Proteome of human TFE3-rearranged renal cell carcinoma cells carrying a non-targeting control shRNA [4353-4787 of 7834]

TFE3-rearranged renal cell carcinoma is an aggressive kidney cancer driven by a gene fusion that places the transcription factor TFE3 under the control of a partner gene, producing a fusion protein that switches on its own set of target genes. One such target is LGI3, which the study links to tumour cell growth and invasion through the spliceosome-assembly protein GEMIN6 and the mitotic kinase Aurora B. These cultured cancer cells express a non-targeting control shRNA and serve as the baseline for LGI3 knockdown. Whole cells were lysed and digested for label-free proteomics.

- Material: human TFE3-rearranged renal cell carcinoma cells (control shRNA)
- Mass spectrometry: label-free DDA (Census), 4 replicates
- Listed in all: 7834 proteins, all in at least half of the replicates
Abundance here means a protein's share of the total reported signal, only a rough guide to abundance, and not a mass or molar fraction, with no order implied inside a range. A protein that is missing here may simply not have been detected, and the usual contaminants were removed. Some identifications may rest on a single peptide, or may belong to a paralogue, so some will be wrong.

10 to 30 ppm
- ABCB11 Bile salt export pump
- ABCD4 Lysosomal cobalamin transporter ABCD4
- ABHD14B Putative protein-lysine deacylase ABHD14B
- ACOX3 Peroxisomal acyl-coenzyme A oxidase 3
- ADGRL2 Adhesion G protein-coupled receptor L2
- ADO 2-aminoethanethiol dioxygenase
- AHI1 Jouberin
- ALG1 Chitobiosyldiphosphodolichol beta-mannosyltransferase
- ALS2 Alsin
- AMBRA1 Activating molecule in BECN1-regulated autophagy protein 1
- ANKRD35 Ankyrin repeat domain-containing protein 35
- ANKRD40 Ankyrin repeat domain-containing protein 40
- ANP32A Acidic leucine-rich nuclear phosphoprotein 32 family member A
- ANP32E Acidic leucine-rich nuclear phosphoprotein 32 family member E
- ANTXR2 Anthrax toxin receptor 2
- AP1G2 AP-1 complex subunit gamma-like 2
- APBA2 Amyloid-beta A4 precursor protein-binding family A member 2
- APBB2 Amyloid beta precursor protein binding family B member 2
- APIP Methylthioribulose-1-phosphate dehydratase
- APOE Apolipoprotein E
- APPL1 DCC-interacting protein 13-alpha
- ARFIP1 Arfaptin-1
- ARID5B AT-rich interactive domain-containing protein 5B
- ARL6IP6 ADP-ribosylation factor-like protein 6-interacting protein 6
- ARMC6 Armadillo repeat-containing protein 6
- ARPC1A Actin-related protein 2/3 complex subunit 1A
- ASS1 Argininosuccinate synthase
- ATAD2B ATPase family AAA domain-containing protein 2B
- ATF1 Cyclic AMP-dependent transcription factor ATF-1
- ATF6 Cyclic AMP-dependent transcription factor ATF-6 alpha
- ATG7 Ubiquitin-like modifier-activating enzyme ATG7
- ATG9A Autophagy-related protein 9A
- ATP13A3 Polyamine-transporting ATPase 13A3
- ATP6V1D V-type proton ATPase subunit D
- ATP9A Probable phospholipid-transporting ATPase IIA
- ATPAF1 ATP synthase mitochondrial F1 complex assembly factor 1
- AVEN Cell death regulator Aven
- B4GALT7 Beta-1,4-galactosyltransferase 7
- BABAM1 BRISC and BRCA1-A complex member 1
- BBX HMG box transcription factor BBX
- BDH2 Dehydrogenase/reductase SDR family member 6
- BRAF Serine/threonine-protein kinase B-raf
- BRCC3 Lys-63-specific deubiquitinase BRCC36
- BRD1 Bromodomain-containing protein 1
- BROX BRO1 domain-containing protein BROX
- BRWD3 Bromodomain and WD repeat-containing protein 3
- BTN2A1 Butyrophilin subfamily 2 member A1
- BUD31 Protein BUD31 homolog
- C2CD2L Phospholipid transfer protein C2CD2L
- C2CD5 C2 domain-containing protein 5
- CAB39 Calcium-binding protein 39
- CALCOCO1 Calcium-binding and coiled-coil domain-containing protein 1
- CAMK2D Calcium/calmodulin-dependent protein kinase type II subunit delta
- CANT1 Soluble calcium-activated nucleotidase 1
- CARNMT1 Carnosine N-methyltransferase
- CASP6 Caspase-6
- CBLB E3 ubiquitin-protein ligase CBL-B
- CCDC190 Coiled-coil domain-containing protein 190
- CCDC43 Coiled-coil domain-containing protein 43
- CCDC59 Thyroid transcription factor 1-associated protein 26
- CCDC90B Coiled-coil domain-containing protein 90B, mitochondrial
- CCNL1 Cyclin-L1
- CDC16 Cell division cycle protein 16 homolog
- CDK14 Cyclin-dependent kinase 14
- CDK17 Cyclin-dependent kinase 17
- CDK2 Cyclin-dependent kinase 2
- CENPH Centromere protein H
- CERS5 Ceramide synthase 5
- CETN2 Centrin-2
- CFAP20 Cilia- and flagella-associated protein 20
- CFB Complement factor B
- CHCHD1 Small ribosomal subunit protein mS37
- CHEK1 Serine/threonine-protein kinase Chk1
- CHID1 Chitinase domain-containing protein 1
- CHLSN Protein cholesin
- CHP1 Calcineurin B homologous protein 1
- CHUK Inhibitor of nuclear factor kappa-B kinase subunit alpha
- CIZ1 Cip1-interacting zinc finger protein
- CLNS1A Methylosome subunit pICln
- CNNM3 Metal transporter CNNM3
- CNOT2 CCR4-NOT transcription complex subunit 2
- COL18A1 Collagen alpha-1(XVIII) chain
- COL6A2 Collagen alpha-2(VI) chain
- CPM Carboxypeptidase M
- CPS1 Carbamoyl-phosphate synthase [ammonia], mitochondrial
- CRLF3 Cytokine receptor-like factor 3
- CROT Peroxisomal carnitine O-octanoyltransferase
- CRYZL1 Quinone oxidoreductase-like protein 1
- CSNK1G1 Casein kinase I isoform gamma-1
- CSNK2B Casein kinase II subunit beta
- CTNNA3 Catenin alpha-3
- CUBN Cubilin
- CUL7 Cullin-7
- CYBRD1 Plasma membrane ascorbate-dependent reductase CYBRD1
- DCK Deoxycytidine kinase
- DCTN3 Dynactin subunit 3
- DDI2 Protein DDI1 homolog 2
- DDX11 ATP-dependent DNA helicase DDX11
- DDX31 ATP-dependent DNA helicase DDX31
- DDX60 Probable ATP-dependent RNA helicase DDX60
- DHRS11 Dehydrogenase/reductase SDR family member 11
- DHRS7 Dehydrogenase/reductase SDR family member 7
- DKK3 Dickkopf-related protein 3
- DNAJB3 DnaJ homolog subfamily B member 3
- DNAJB4 DnaJ homolog subfamily B member 4
- DNASE2 Deoxyribonuclease-2-alpha
- DOCK1 Dedicator of cytokinesis protein 1
- DOCK5 Dedicator of cytokinesis protein 5
- DTX2 Probable E3 ubiquitin-protein ligase DTX2
- ELP2 Elongator complex protein 2
- EMC7 Endoplasmic reticulum membrane protein complex subunit 7
- ENDOD1 Endonuclease domain-containing 1 protein
- ENTPD4 Ectonucleoside triphosphate diphosphohydrolase 4
- EPHA6 Ephrin type-A receptor 6
- ERAP2 Endoplasmic reticulum aminopeptidase 2
- ERBB4 Receptor tyrosine-protein kinase erbB-4
- ERICH5 Glutamate-rich protein 5
- ERLEC1 Endoplasmic reticulum lectin 1
- ESD S-formylglutathione hydrolase
- EVI5 Ecotropic viral integration site 5 protein homolog
- FADS2 Acyl-CoA 6-desaturase
- FAM169A Soluble lamin-associated protein of 75 kDa
- FANCB Fanconi anemia group B protein
- FBXW11 F-box/WD repeat-containing protein 11
- FKRP Ribitol 5-phosphate transferase FKRP
- FMN2 Formin-2
- FNBP4 Formin-binding protein 4
- FSTL3 Follistatin-related protein 3
- FUCA2 Plasma alpha-L-fucosidase
- GABARAPL2 Gamma-aminobutyric acid receptor-associated protein-like 2
- GALNT10 Polypeptide N-acetylgalactosaminyltransferase 10
- GAR1 H/ACA ribonucleoprotein complex subunit 1
- GCDH Glutaryl-CoA dehydrogenase, mitochondrial
- GINS3 DNA replication complex GINS protein PSF3
- GJA9 Gap junction alpha-9 protein
- GLA Alpha-galactosidase A
- GMIP GEM-interacting protein
- GMPPA Mannose-1-phosphate guanylyltransferase regulatory subunit alpha
- GNAT2 Guanine nucleotide-binding protein G(t) subunit alpha-2
- GNL1 Guanine nucleotide-binding protein-like 1
- GNPNAT1 Glucosamine 6-phosphate N-acetyltransferase
- GORASP1 Golgi reassembly-stacking protein 1
- GPR108 Protein GPR108
- GREM1 Gremlin-1
- GSDMD Gasdermin-D
- GSDME Gasdermin-E
- GSE1 Genetic suppressor element 1
- GSK3B Glycogen synthase kinase-3 beta
- GTF2E2 Transcription initiation factor IIE subunit beta
- GTF3C2 General transcription factor 3C polypeptide 2
- GTF3C4 General transcription factor 3C polypeptide 4
- HDAC6 Protein deacetylase HDAC6
- HDGFL3 Hepatoma-derived growth factor-related protein 3
- HEBP2 Heme-binding protein 2
- HMG20A High mobility group protein 20A
- HMGCR 3-hydroxy-3-methylglutaryl-coenzyme A reductase
- HMOX1 Heme oxygenase 1
- HPCAL1 Hippocalcin-like protein 1
- HPF1 Histone PARylation factor 1
- HPS5 BLOC-2 complex member HPS5
- HSCB Iron-sulfur cluster co-chaperone protein HscB
- IBA57 Iron-sulfur cluster assembly factor IBA57, mitochondrial
- ICOSLG ICOS ligand
- IFIH1 Interferon-induced helicase C domain-containing protein 1
- IFIT3 Interferon-induced protein with tetratricopeptide repeats 3
- IGFBP7 Insulin-like growth factor-binding protein 7
- ING1 Inhibitor of growth protein 1
- INHBA Inhibin beta A chain
- INPP5K Inositol polyphosphate 5-phosphatase K
- INTS6 Integrator complex subunit 6
- IQSEC2 IQ motif and SEC7 domain-containing protein 2
- JADE3 Protein Jade-3
- KAT14 Cysteine-rich protein 2-binding protein
- KAT6B Histone acetyltransferase KAT6B
- KAT7 Histone acetyltransferase KAT7
- KAT8 Histone acetyltransferase KAT8
- KCTD10 BTB/POZ domain-containing adapter for CUL3-mediated RhoA degradation protein 3
- KDM4B Lysine-specific demethylase 4B
- KDR Vascular endothelial growth factor receptor 2
- KDSR 3-ketodihydrosphingosine reductase
- L2HGDH L-2-hydroxyglutarate dehydrogenase, mitochondrial
- LATS1 Serine/threonine-protein kinase LATS1
- LRATD2 Protein LRATD2
- LRIF1 Ligand-dependent nuclear receptor-interacting factor 1
- LRRC41 Leucine-rich repeat-containing protein 41
- LSM12 Protein LSM12
- LSM7 U6 snRNA-associated Sm-like protein LSm7
- MAGED1 Melanoma-associated antigen D1
- MAP2K2 Dual specificity mitogen-activated protein kinase kinase 2
- MAP3K4 Mitogen-activated protein kinase kinase kinase 4
- MAST3 Microtubule-associated serine/threonine-protein kinase 3
- MBD2 Methyl-CpG-binding domain protein 2
- ME3 NADP-dependent malic enzyme, mitochondrial
- MECR Enoyl-[acyl-carrier-protein] reductase, mitochondrial
- MED14 Mediator of RNA polymerase II transcription subunit 14
- MED6 Mediator of RNA polymerase II transcription subunit 6
- MEF2C Myocyte-specific enhancer factor 2C
- MFSD1 Lysosomal dipeptide transporter MFSD1
- MKRN1 E3 ubiquitin-protein ligase makorin-1
- MMP2 72 kDa type IV collagenase
- MPG DNA-3-methyladenine glycosylase
- MRI1 Methylthioribose-1-phosphate isomerase
- MRPL28 Large ribosomal subunit protein bL28m
- MRPL30 Large ribosomal subunit protein uL30m
- MRPL4 Large ribosomal subunit protein uL4m
- MRPL40 Large ribosomal subunit protein mL40
- MRPS11 Small ribosomal subunit protein uS11m
- MRPS16 Small ribosomal subunit protein bS16m
- MRS2 Magnesium transporter MRS2 homolog, mitochondrial
- MTCH1 Mitochondrial carrier homolog 1
- MTERF4 Transcription termination factor 4, mitochondrial
- MTF2 Metal-response element-binding transcription factor 2
- MTHFD2 Bifunctional methylenetetrahydrofolate dehydrogenase/cyclohydrolase, mitochondrial
- MTHFS 5-formyltetrahydrofolate cyclo-ligase
- MTX3 Metaxin-3
- MVD Diphosphomevalonate decarboxylase
- MYO1F Unconventional myosin-If
- NAE1 NEDD8-activating enzyme E1 regulatory subunit
- NAGLU Alpha-N-acetylglucosaminidase
- NCAPD3 Condensin-2 complex subunit D3
- NCK1 SH2/SH3 adapter protein NCK1
- NDRG3 Protein NDRG3
- NDUFAB1 Acyl carrier protein, mitochondrial
- NDUFB5 NADH dehydrogenase [ubiquinone] 1 beta subcomplex subunit 5, mitochondrial
- NDUFB9 NADH dehydrogenase [ubiquinone] 1 beta subcomplex subunit 9
- NEK1 Serine/threonine-protein kinase Nek1
- NEMF Ribosome quality control complex subunit NEMF
- NEURL4 Neuralized-like protein 4
- NFIL3 Nuclear factor interleukin-3-regulated protein
- NGLY1 Peptide-N(4)-(N-acetyl-beta-glucosaminyl)asparagine amidase
- NID2 Nidogen-2
- NIF3L1 NIF3-like protein 1
- NIPSNAP3A Protein NipSnap homolog 3A
- NOA1 Nitric oxide-associated protein 1
- NOP16 Nucleolar protein 16
- NSL1 Kinetochore-associated protein NSL1 homolog
- NSMCE3 Non-structural maintenance of chromosomes element 3 homolog
- NT5DC1 5'-nucleotidase domain-containing protein 1
- NUBPL Iron-sulfur cluster transfer protein NUBPL
- NUDT1 Oxidized purine nucleoside triphosphate hydrolase
- NUF2 Kinetochore protein Nuf2
- NUP43 Nucleoporin Nup43
- OBSL1 Obscurin-like protein 1
- ORC3 Origin recognition complex subunit 3
- ORMDL2 ORM1-like protein 2
- ORMDL3 ORM1-like protein 3
- OTUD7B OTU domain-containing protein 7B
- OTULIN Ubiquitin thioesterase otulin
- OXNAD1 Oxidoreductase NAD-binding domain-containing protein 1
- PABPC5 Polyadenylate-binding protein 5
- PAFAH1B3 Platelet-activating factor acetylhydrolase IB subunit alpha1
- PAK3 Serine/threonine-protein kinase PAK 3
- PARP10 Protein mono-ADP-ribosyltransferase PARP10
- PCMT1 Protein-L-isoaspartate(D-aspartate) O-methyltransferase
- PCNX3 Pecanex-like protein 3
- PCYT1B Choline-phosphate cytidylyltransferase B
- PDXK Pyridoxal kinase
- PDZK1IP1 PDZK1-interacting protein 1
- PEF1 Peflin
- PHC2 Polyhomeotic-like protein 2
- PHF10 PHD finger protein 10
- PIAS1 E3 SUMO-protein ligase PIAS1
- PIK3CD Phosphatidylinositol 4,5-bisphosphate 3-kinase catalytic subunit delta isoform
- PKP2 Plakophilin-2
- PLA2G15 Lysosomal phospholipase A and acyltransferase
- PLA2G4A Cytosolic phospholipase A2
- PLAT Tissue-type plasminogen activator
- PLAU Urokinase-type plasminogen activator
- PLBD1 Phospholipase B-like 1
- PLD3 5'-3' exonuclease PLD3
- PLEKHM2 Pleckstrin homology domain-containing family M member 2
- PLPBP Pyridoxal phosphate homeostasis protein
- PLTP Phospholipid transfer protein
- POFUT2 GDP-fucose protein O-fucosyltransferase 2
- POLB DNA polymerase beta
- POLR1G DNA-directed RNA polymerase I subunit RPA34
- POLR2E DNA-directed RNA polymerases I, II, and III subunit RPABC1
- PPAT Amidophosphoribosyltransferase
- PPFIA2 Liprin-alpha-2
- PPIH Peptidyl-prolyl cis-trans isomerase H
- PPIP5K2 Inositol hexakisphosphate and diphosphoinositol-pentakisphosphate kinase 2
- PPP1R13L RelA-associated inhibitor
- PPP3CB Serine/threonine-protein phosphatase 2B catalytic subunit beta isoform
- PPP4R1 Serine/threonine-protein phosphatase 4 regulatory subunit 1
- PRDM10 PR domain zinc finger protein 10
- PRKRIP1 PRKR-interacting protein 1
- PRMT8 Protein arginine N-methyltransferase 8
- PRR14L Protein PRR14L
- PRXL2A Peroxiredoxin-like 2A
- PSEN1 Presenilin-1
- PSMA8 Proteasome subunit alpha-type 8
- PSRC1 Proline/serine-rich coiled-coil protein 1
- PTDSS1 Phosphatidylserine synthase 1
- QPCTL Glutaminyl-peptide cyclotransferase-like protein
- QRICH1 Transcriptional regulator QRICH1
- QRSL1 Glutamyl-tRNA(Gln) amidotransferase subunit A, mitochondrial
- QSER1 Glutamine and serine-rich protein 1
- QTRT1 Queuine tRNA-ribosyltransferase catalytic subunit 1
- RAB25 Ras-related protein Rab-25
- RAB27A Ras-related protein Rab-27A
- RABEP2 Rab GTPase-binding effector protein 2
- RABGGTA Geranylgeranyl transferase type-2 subunit alpha
- RABL6 Rab-like protein 6
- RALGAPB Ral GTPase-activating protein subunit beta
- RAP2C Ras-related protein Rap-2c
- RAPGEF1 Rap guanine nucleotide exchange factor 1
- RASA2 Ras GTPase-activating protein 2
- RBFOX2 RNA binding protein fox-1 homolog 2
- RECK Reversion-inducing cysteine-rich protein with Kazal motifs
- RER1 Protein RER1
- REXO2 Oligoribonuclease, mitochondrial
- RFX1 MHC class II regulatory factor RFX1
- RGS22 Regulator of G-protein signaling 22
- RIDA 2-iminobutanoate/2-iminopropanoate deaminase
- RIOX1 Ribosomal oxygenase 1
- RNF11 RING finger protein 11
- RNF114 E3 ubiquitin-protein ligase RNF114
- RNF170 E3 ubiquitin-protein ligase RNF170
- ROBO1 Roundabout homolog 1
- RPS6KA2 Ribosomal protein S6 kinase alpha-2
- RRAGB Ras-related GTP-binding protein B
- RRM2 Ribonucleoside-diphosphate reductase subunit M2
- RRP7A Ribosomal RNA-processing protein 7 homolog A
- RSBN1L Lysine-specific demethylase RSBN1L
- RUNX2 Runt-related transcription factor 2
- SAMD4B Protein Smaug homolog 2
- SBF2 Myotubularin-related protein 13
- SCD Stearoyl-CoA desaturase
- SDF2L1 Stromal cell-derived factor 2-like protein 1
- SECISBP2 Selenocysteine insertion sequence-binding protein 2
- SEPHS1 Selenide, water dikinase 1
- SEPTIN14 Septin-14
- SERF2 Small EDRK-rich factor 2
- SGF29 SAGA-associated factor 29
- SGTB Small glutamine-rich tetratricopeptide repeat-containing protein beta
- SH3GLB1 Endophilin-B1
- SHCBP1 SHC SH2 domain-binding protein 1
- SHPRH E3 ubiquitin-protein ligase SHPRH
- SLC2A3 Solute carrier family 2, facilitated glucose transporter member 3
- SLC39A1 Zinc transporter ZIP1
- SMAP2 Stromal membrane-associated protein 2
- SMG8 Nonsense-mediated mRNA decay factor SMG8
- SMIM12 Small integral membrane protein 12
- SMIM20 Small integral membrane protein 20
- SNCA Alpha-synuclein
- SNIP1 Smad nuclear-interacting protein 1
- SNRPG Small nuclear ribonucleoprotein G
- SNTB1 Beta-1-syntrophin
- SNTB2 Beta-2-syntrophin
- SNX14 Sorting nexin-14
- SP1 Transcription factor Sp1
- SP110 Sp110 nuclear body protein
- SPAG7 Sperm-associated antigen 7
- SPAST Spastin
- SSH1 Protein phosphatase Slingshot homolog 1
- SSU72 RNA polymerase II subunit A C-terminal domain phosphatase SSU72
- STAG3 Cohesin subunit SA-3
- STAT5A Signal transducer and activator of transcription 5A
- STIM2 Stromal interaction molecule 2
- STK25 Serine/threonine-protein kinase 25
- STX10 Syntaxin-10
- STX18 Syntaxin-18
- STX3 Syntaxin-3
- SULT1C2 Sulfotransferase 1C2
- SYNJ2BP Synaptojanin-2-binding protein
- TAF6L TAF6-like RNA polymerase II p300/CBP-associated factor-associated factor 65 kDa subunit 6L
- TAF9 Transcription initiation factor TFIID subunit 9
- TANC1 Protein TANC1
- TAPBPL Tapasin-related protein
- TAX1BP3 Tax1-binding protein 3
- TBC1D23 TBC1 domain family member 23
- TCAF1 TRPM8 channel-associated factor 1
- TEX2 Testis-expressed protein 2
- TGFB1 Transforming growth factor beta-1 proprotein
- THADA tRNA (32-2'-O)-methyltransferase regulator THADA
- THEM6 Protein THEM6
- TIMM10B Mitochondrial import inner membrane translocase subunit Tim10 B
- TIMM17B Mitochondrial import inner membrane translocase subunit Tim17-B
- TIMM22 Mitochondrial import inner membrane translocase subunit Tim22
- TJAP1 Tight junction-associated protein 1
- TLCD3A TLC domain-containing protein 3A
- TLE3 Transducin-like enhancer protein 3
- TMEM123 Porimin
- TMEM126A Transmembrane protein 126A
- TMEM131 Transmembrane protein 131
- TMEM181 Transmembrane protein 181
- TMEM201 Transmembrane protein 201
- TMEM205 Transmembrane protein 205
- TMUB1 Transmembrane and ubiquitin-like domain-containing protein 1
- TOP3A DNA topoisomerase 3-alpha
- TOR1A Torsin-1A
- TPCN1 Two pore channel protein 1
- TPT1 Translationally-controlled tumor protein
- TRAPPC10 Trafficking protein particle complex subunit 10
- TRAPPC12 Trafficking protein particle complex subunit 12
- TRIM32 E3 ubiquitin-protein ligase TRIM32
- TRIT1 tRNA dimethylallyltransferase
- TRO Trophinin
- TTK Dual specificity protein kinase TTK
- TUBG1 Tubulin gamma-1 chain
- TUBGCP3 Gamma-tubulin complex component 3
- TUBGCP6 Gamma-tubulin complex component 6
- TXNDC12 Thioredoxin domain-containing protein 12
- UBE2E2 Ubiquitin-conjugating enzyme E2 E2
- UBL4A Ubiquitin-like protein 4A
- UBL5 Ubiquitin-like protein 5
- UBLCP1 Ubiquitin-like domain-containing CTD phosphatase 1
- UCKL1 Uridine-cytidine kinase-like 1
- UFM1 Ubiquitin-fold modifier 1
- UGCG Ceramide glucosyltransferase
- UMPS Uridine 5'-monophosphate synthase
- UQCC2 Ubiquinol-cytochrome c reductase complex assembly factor 2
- USP11 Ubiquitin carboxyl-terminal hydrolase 11
- USP16 Ubiquitin carboxyl-terminal hydrolase 16
- VEGFC Vascular endothelial growth factor C
- VKORC1 Vitamin K epoxide reductase complex subunit 1
- VPS13B Intermembrane lipid transfer protein VPS13B
- VPS16 Vacuolar protein sorting-associated protein 16 homolog
- VPS18 Vacuolar protein sorting-associated protein 18 homolog
- VPS37B Vacuolar protein sorting-associated protein 37B
- VRK2 Serine/threonine-protein kinase VRK2
- WASF3 Actin-binding protein WASF3
- WBP2 WW domain-binding protein 2
- WDR12 Ribosome biogenesis protein WDR12
- WDR59 GATOR2 complex protein WDR59
- WDR7 WD repeat-containing protein 7
- WIPF2 WAS/WASL-interacting protein family member 2
- XIAP E3 ubiquitin-protein ligase XIAP
- XRCC4 DNA repair protein XRCC4
- YIPF6 Protein YIPF6
- YJU2 Splicing factor YJU2
- ZNF185 Zinc finger protein 185
- ZNF654 Zinc finger protein 654
- ZNF706 Zinc finger protein 706
- ZPR1 Zinc finger protein ZPR1